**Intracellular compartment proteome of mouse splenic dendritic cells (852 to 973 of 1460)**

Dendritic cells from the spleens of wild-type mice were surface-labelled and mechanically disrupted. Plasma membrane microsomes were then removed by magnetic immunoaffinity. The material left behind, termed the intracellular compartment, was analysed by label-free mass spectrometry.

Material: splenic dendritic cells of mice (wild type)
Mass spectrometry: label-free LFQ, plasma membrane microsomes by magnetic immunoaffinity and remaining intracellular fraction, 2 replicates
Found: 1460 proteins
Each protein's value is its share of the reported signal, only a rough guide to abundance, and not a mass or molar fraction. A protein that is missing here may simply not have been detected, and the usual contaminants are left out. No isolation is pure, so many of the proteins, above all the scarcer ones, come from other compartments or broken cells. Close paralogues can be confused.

| Gene name | Share (ppm) | Usual location |
| --- | --- | --- |
| Mndal | 89 | nucleus |
| Isoc2a | 88 | cytoplasm and nucleus |
| Qars1 | 88 | cytoplasm and cytosol |
| Stx8 | 88 | membrane |
| Ptcd3 | 88 | mitochondrion |
| Ptrh2 | 88 | mitochondrion |
| Arcn1 | 87 | cytoplasm and Golgi |
| Ndufa7 | 87 | mitochondrion |
| Psmb10 | 87 | cytoplasm and nucleus |
| Fis1 | 87 | mitochondrion and peroxisome |
| Slc44a2 | 86 | cell membrane and mitochondrion |
| Abcb1a | 86 | cell membrane and apical cell membrane |
| Golga5 | 86 | Golgi |
| Pip4k2a | 86 | cell membrane and nucleus |
| Selenot | 86 | endoplasmic reticulum |
| Taldo1 | 85 | nucleus and cytoplasm |
| Sec11c | 85 | endoplasmic reticulum |
| Ero1b | 85 | endoplasmic reticulum |
| Gvin1 | 85 | cytoplasm and cytosol |
| Ndufa2 | 85 | mitochondrion |
| Cd44 | 84 | cell membrane and cell projection |
| Pdk3 | 84 | mitochondrion |
| Smarcc1 | 84 | nucleus and cytoplasm |
| Hsd17b8 | 83 | mitochondrion |
| Dnajc9 | 83 | nucleus and cytoplasm |
| Glrx5 | 83 | mitochondrion |
| Fasn | 83 | cytoplasm and melanosome |
| Cyb5r1 | 83 | membrane |
| Prdx1 | 83 | cytoplasm |
| Pabpn1 | 83 | cytoplasm and nucleus |
| Tra2b | 82 | nucleus |
| RTRAF | 82 | nucleus and cytoplasm |
| Smarca4/Smarca2 | 82 | nucleus |
| Tubb2a/Tubb2b | 82 | cytoplasm and cytoskeleton |
| Gosr2 | 82 | Golgi and endoplasmic reticulum |
| Ckb | 82 | cytoplasm and cytosol |
| Nme2/Nme1 | 82 | cytoplasm and cell projection |
| Sh3bgrl3 | 81 | cytoplasm and cytosol |
| Tmem165 | 81 | Golgi |
| Vrk2 | 81 | cytoplasm and endoplasmic reticulum |
| Safb/Safb2 | 81 | nucleus |
| Sec62 | 81 | endoplasmic reticulum |
| B4galnt1 | 80 | Golgi |
| Ddx39b | 80 | nucleus and cytoplasm |
| Osbpl8 | 80 | endoplasmic reticulum and nucleus |
| Ssrp1 | 80 | nucleus and chromosome |
| Slc3a2 | 80 | apical cell membrane and cell membrane |
| Atp6v0a2 | 79 | cell membrane and endosome membrane |
| Icam1 | 79 | membrane |
| Eef1b | 79 |  |
| Hibch | 79 | mitochondrion |
| Magoh/Magohb | 79 | nucleus and cytoplasm |
| Srrm2 | 79 | nucleus |
| Stim1 | 78 | cell membrane and endoplasmic reticulum |
| Lactb | 78 | mitochondrion |
| Yme1l1 | 78 | mitochondrion |
| Sptlc1 | 78 | endoplasmic reticulum |
| Ngp | 77 | secreted and cytoplasmic granule |
| Nop56 | 77 | nucleus and nucleolus |
| Nagpa | 77 | Golgi |
| Dctn2 | 77 | cytoplasm and cytoskeleton |
| Actr1a | 77 | cytoplasm and cytoskeleton |
| Gnb1 | 76 |  |
| Ywhag | 76 | cytoplasm and cytosol |
| Cyba | 76 | cell membrane |
| Atp8a1 | 76 | cytoplasmic vesicle and secretory vesicle |
| G3bp1 | 76 | cytoplasm and cytosol |
| Top1 | 75 | nucleus and nucleolus |
| Fam162a | 75 | mitochondrion |
| Myo5a | 75 |  |
| Mtch1 | 75 | mitochondrion |
| Ndufa6 | 75 | mitochondrion |
| Tuba4a | 75 | cytoplasm and cytoskeleton |
| Tfam | 74 | mitochondrion and nucleus |
| Chdh | 74 | mitochondrion |
| Havcr2 | 74 | membrane and cell junction |
| Plbd2 | 74 | lysosome |
| Acsl1 | 74 | mitochondrion and peroxisome |
| Ebp | 74 | endoplasmic reticulum and nucleus |
| Atp6v1a | 74 | cytoplasm and cytosol |
| Mrpl46 | 74 | mitochondrion |
| Psmb6 | 73 | cytoplasm and nucleus |
| Prpsap1 | 73 |  |
| Ddx1 | 73 | nucleus and cytoplasm |
| Dync1li1 | 73 | cytoplasm and chromosome |
| Ighg2b | 72 | cell membrane and secreted |
| Mcpt8 | 72 | secreted and cytoplasmic granule |
| Prorsd1 | 72 |  |
| Dock8 | 72 | cytoplasm and cell membrane |
| Prmt1 | 71 | nucleus and nucleoplasm |
| Cds2 | 71 | endoplasmic reticulum |
| Ncstn | 71 | membrane and cytoplasmic vesicle membrane |
| Emc8 | 71 | endoplasmic reticulum |
| Smc3 | 71 | nucleus and chromosome |
| Ifi205a | 70 | nucleus |
| Ddx6 | 70 | cytoplasm and p-body |
| Slc25a22/Slc25a18 | 70 | mitochondrion |
| Chd4 | 70 | nucleus and cytoplasm |
| Acot8 | 70 | peroxisome |
| Pigs | 70 | endoplasmic reticulum |
| Tmem30a | 70 | membrane and cell membrane |
| Rnps1 | 70 | nucleus and cytoplasm |
| Nop58 | 70 | nucleus and nucleolus |
| Htra2 | 69 | mitochondrion |
| Emc3 | 69 | endoplasmic reticulum |
| Fgd2 | 69 | cytoplasm and nucleus |
| Dguok | 69 | mitochondrion and cytoplasm |
| Hdlbp | 68 | cytoplasm and nucleus |
| Ranbp2 | 68 | nucleus and nuclear pore complex |
| Srsf10 | 67 | nucleus |
| Cpt2 | 67 | mitochondrion |
| Cotl1 | 67 | cytoplasm and cytoskeleton |
| Sh3bp1 | 66 | cell projection and cell junction |
| Coro2a | 66 |  |
| Snrpf | 66 | cytoplasm and cytosol |
| Mrps23 | 66 | mitochondrion |
| Sfxn2 | 66 | mitochondrion |
| Dnpep | 66 | cytoplasm |
| Mrps30 | 66 | mitochondrion |
| Rps23 | 66 | cytoplasm and cytosol |
| Magt1 | 66 | cell membrane and endoplasmic reticulum |
| Ilf2 | 65 | nucleus and nucleolus |